# FA 22:1

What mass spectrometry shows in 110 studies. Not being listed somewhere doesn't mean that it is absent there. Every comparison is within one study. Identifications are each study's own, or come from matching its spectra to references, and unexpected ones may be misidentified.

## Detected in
blood plasma (Homo sapiens)	25 studies
blood serum (Mus musculus)	7 studies
blood serum (Homo sapiens)	6 studies
liver (Mus musculus)	6 studies
blood plasma (Mus musculus)	5 studies
feces (Homo sapiens)	4 studies
cecal contents (Mus musculus)	4 studies
feces (Mus musculus)	3 studies
skeletal muscle (Mus musculus)	3 studies
retina (Mus musculus)	3 studies
skeletal muscle (Bos taurus)	2 studies
Huh-7 Lok cells (Homo sapiens)	2 studies
liver (Homo sapiens)	2 studies
umbilical cord blood plasma (Homo sapiens)	2 studies
ear skin (Mus musculus)	2 studies
kidney (Mus musculus)	2 studies
sciatic nerve (Mus musculus)	2 studies
lung (Mus musculus)	2 studies
lung airways (Mus musculus)	2 studies
colon contents (Mus musculus)	2 studies
blood plasma (Rattus norvegicus)	2 studies
right ventricle (Rattus norvegicus)	2 studies
eggs (Aedes albopictus)	1 study
edible part (Allium cepa)	1 study
edible part (Allium sativum)	1 study
edible part (Beta vulgaris)	1 study
MDCK cells (Canis lupus familiaris)	1 study
edible part (Capsicum annuum)	1 study
edible part (Cicer arietinum)	1 study
edible part (Daucus carota)	1 study
edible part (Glycine max)	1 study
HEK293 cells (Homo sapiens)	1 study
white adipose tissue (Homo sapiens)	1 study
Huh7 cells (Homo sapiens)	1 study
subcutaneous adipose tissue (Homo sapiens)	1 study
GSC 8-11 cells (Homo sapiens)	1 study
pancreatic cyst fluid (Homo sapiens)	1 study
skeletal muscle (Homo sapiens)	1 study
muscle (Homo sapiens)	1 study
urine (Homo sapiens)	1 study
K562 cells (Homo sapiens)	1 study
iPSC-derived cardiomyocytes (Homo sapiens)	1 study
blood serum (Homo sapiens with Plasmodium falciparum)	1 study
cord blood plasma (Homo sapiens)	1 study
fallopian tube epithelial cells (Homo sapiens)	1 study
ovarian cancer cells (Homo sapiens)	1 study
left ventricle (Homo sapiens)	1 study
A549 cells (Homo sapiens)	1 study
A549 cells (Homo sapiens with Rickettsia parkeri)	1 study
HCT116 spheroids (Homo sapiens)	1 study
HT-29 spheroids (Homo sapiens)	1 study
blood (Homo sapiens)	1 study
mammary epithelial stem-like cells (Homo sapiens)	1 study
edible part (Lactuca sativa)	1 study
edible part (Malus domestica)	1 study
brain (Mesocricetus auratus)	1 study
juvenile whole animal (Metacarcinus magister)	1 study
adrenal gland (Mus musculus)	1 study
brain (Mus musculus)	1 study
brown adipose tissue (Mus musculus)	1 study
small intestine (Mus musculus)	1 study
white adipose tissue (Mus musculus)	1 study
hindbrain (Mus musculus)	1 study
gastric antrum (Mus musculus)	1 study
gastric corpus (Mus musculus)	1 study
dorsal root ganglion (Mus musculus)	1 study
cecal contents (Mus musculus with Clostridioides difficile)	1 study
epididymal adipose tissue (Mus musculus)	1 study
bone marrow-derived macrophages (Mus musculus)	1 study
blood plasma (Mus musculus with Plasmodium chabaudi)	1 study
cecum (Mus musculus with Escherichia coli)	1 study
cecum (Mus musculus)	1 study
blood serum (Mus musculus with Toxoplasma gondii)	1 study
cultured kidney cells (Mus musculus)	1 study
heart (Mus musculus)	1 study
lung (Mus musculus with Mycobacterium tuberculosis)	1 study
colon mucosa (Mus musculus)	1 study
inguinal adipose tissue (Mus musculus)	1 study
perigonadal adipose tissue (Mus musculus)	1 study
proximal small intestine contents (Mus musculus)	1 study
mid small intestine contents (Mus musculus)	1 study
distal small intestine contents (Mus musculus)	1 study
liver tumor (Mus musculus)	1 study
extensor digitorum longus muscle (Mus musculus)	1 study
soleus muscle (Mus musculus)	1 study
gastrocnemius muscle (Mus musculus)	1 study
CD8+ T cells (Mus musculus)	1 study
white adipose tissue (Myotis lucifugus)	1 study
edible part (Ocimum basilicum)	1 study
edible part (Olea europaea)	1 study
rumen fluid (Ovis aries)	1 study
edible part (Phaseolus vulgaris)	1 study
edible part (Prunus persica)	1 study
distal colon (Rattus norvegicus)	1 study
colon (Rattus norvegicus)	1 study
intestinal neoplasm (Rattus norvegicus)	1 study
edible part (Solanum lycopersicum)	1 study
edible part (Solanum tuberosum)	1 study
edible part (Spinacia oleracea)	1 study
cultured cells (Trypanosoma brucei brucei)	1 study
edible part (Zea mays)	1 study
feces (microbial community with Homo sapiens)	1 study

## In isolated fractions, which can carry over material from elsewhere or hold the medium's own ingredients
culture medium (Cricetulus griseus)	1 study
gastric antrum, isolated glands (Mus musculus)	1 study
gastric corpus, isolated glands (Mus musculus)	1 study
heart, mitochondria (Mus musculus)	1 study
gastrocnemius muscle, mitochondria (Rattus norvegicus)	1 study

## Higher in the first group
plasma of pregnant women | delivery vs first trimester | 1.6× (n=44)
bone marrow-derived macrophages from male C57BL/6J mice | TLR3 ligand (48 h) vs untreated | 1.5× (n=4)
bone marrow-derived macrophages from male C57BL/6J mice | TLR4 ligand (48 h) vs untreated | 1.9× (n=4)
bone marrow-derived macrophages from male C57BL/6J mice | TLR4 ligand (48 h) vs no ligand, both preloaded with acetylated LDL | 1.5× (n=4)
bone marrow-derived macrophages differentiated in culture from C57BL/6J mice | TLR3 ligand (48 h) vs untreated | 1.6× (n=4)
bone marrow-derived macrophages differentiated in culture from C57BL/6J mice | TLR4 ligand (48 h) vs untreated | 1.6× (n=4)
bone marrow-derived macrophages differentiated in culture from C57BL/6J mice | TLR7 ligand (48 h) vs untreated | 1.9× (n=4)
bone marrow-derived macrophages differentiated in culture from C57BL/6J mice | TLR9 ligand (48 h) vs untreated | 1.6× (n=4)
bone marrow-derived macrophages from C57BL/6J mice | TLR3 ligand (48 h) vs untreated, wild type | 1.5× (n=3)
bone marrow-derived macrophages from C57BL/6J mice | TLR2 ligand (48 h) vs untreated | 1.6× (n=4)
bone marrow-derived macrophages from C57BL/6J mice | TLR3 ligand (48 h) vs untreated | 2.1× (n=4)
bone marrow-derived macrophages from C57BL/6J mice | TLR4 ligand (48 h) vs untreated | 1.9× (n=4)
bone marrow-derived macrophages from C57BL/6J mice | TLR7 ligand (48 h) vs untreated | 2.2× (n=4); this study has 2 more such comparisons
bone marrow-derived macrophages from C57BL/6J mice, wild-type | TLR3 ligand vs untreated | 1.7× (n=4)
bone marrow-derived macrophages from C57BL/6J mice, wild-type | TLR4 ligand vs untreated | 2× (n=4)
bone marrow-derived macrophages from C57BL/6J mice, wild-type | TLR4 ligand plus interferon-gamma vs untreated | 1.6× (n=4)
bone marrow-derived macrophages from C57BL/6J mice, IFNAR knockout | TLR4 ligand plus interferon-gamma vs untreated, in IFNAR knockout cells | 1.8× (n=4)
cecal content of cefoperazone-treated adult C57BL/6 mice | 30 h after C. difficile challenge vs before challenge | 2.1× (n=7)
colon of rats | AOM vs control | 2.2× (n=3)
lung tissue of adult male C57BL/6J mice | ozone vs air, both on control water | 1.6× (n=8)
cooked pectoralis profundus muscle of Black Angus cattle | pasture-finished vs grain-finished | 1.7× (n=18)

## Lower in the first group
serum of adult male C57BL/6J mice | ozone vs air exposure, both on normal drinking water | 2.1× (n=8)
serum of adult male C57BL/6 mice | Toxoplasma gondii infection (9 weeks) vs uninfected | 1.5× (n=8)
colon of rats | fish oil vs no fish oil, both with AOM | 1.8× (n=3)
kidney of 8-10 week old male C57BL/6J mice | Fads2 knockout vs wild type | 2.2× (n=3)
liver tumors of male Alb-Cre mice aged 18 months vs livers of male Alb-Cre mice aged 18 months | SART1 knockout liver tumors vs wild type liver, at 18 months | 2.9× (n=3)